**Ixodes ricinus putative chaperonin complex component tcp-1 theta subunit cct8 (A0A131Y081)**

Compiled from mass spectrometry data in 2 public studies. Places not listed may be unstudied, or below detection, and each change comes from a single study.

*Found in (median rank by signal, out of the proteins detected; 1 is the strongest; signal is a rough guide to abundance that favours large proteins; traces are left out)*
midgut; rank 290 of 930 (2 studies, 200 to 380)

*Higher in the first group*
5 days of feeding vs unfed [midgut of adult female Ixodes ricinus ticks]: 2.1-fold (n=3)

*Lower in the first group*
4 days after detachment vs unfed [midgut of adult female Ixodes ricinus ticks]: 5.2-fold (n=3)
6 days after detachment vs unfed [midgut of adult female Ixodes ricinus ticks]: 7.4-fold (n=3)
11 days after detachment vs unfed [midgut of adult female Ixodes ricinus ticks]: 2.6-fold (n=3)